SM 35:0

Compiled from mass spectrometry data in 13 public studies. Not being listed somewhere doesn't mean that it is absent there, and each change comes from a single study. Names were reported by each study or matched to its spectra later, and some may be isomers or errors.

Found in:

blood plasma (Homo sapiens); 6 studies
Huh7 cells (Homo sapiens); 1 study
adipose stem cells (Homo sapiens); 1 study
dorsal root ganglion (Mus musculus); 1 study
sciatic nerve (Mus musculus); 1 study
blood plasma (Mus musculus); 1 study
skeletal muscle (Mus musculus); 1 study
kidney (Mus musculus); 1 study
blood plasma (Rattus norvegicus); 1 study
supraspinatus muscle (Rattus norvegicus); 1 study
distal colon (Rattus norvegicus); 1 study